== SCO2 (Protein SCO2 homolog, mitochondrial) in Bos taurus [A6H784] ==

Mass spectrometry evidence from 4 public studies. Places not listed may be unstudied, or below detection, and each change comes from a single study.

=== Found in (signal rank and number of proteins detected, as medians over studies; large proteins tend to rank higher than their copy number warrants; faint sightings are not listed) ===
- kidney: no. 2200 of 5200 (1 study)
- granulosa cells: no. 2200 of 4100 (1 study)
- MDBK cells: no. 2100 of 3100 (1 study)
- MDBK cells (Bos taurus with Caprine alphaherpesvirus 1): no. 2200 of 3100 (1 study)

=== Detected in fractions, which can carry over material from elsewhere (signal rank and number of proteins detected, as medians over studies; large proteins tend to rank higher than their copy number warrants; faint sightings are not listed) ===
- heart, mitochondria: no. 910 of 3500 (1 study)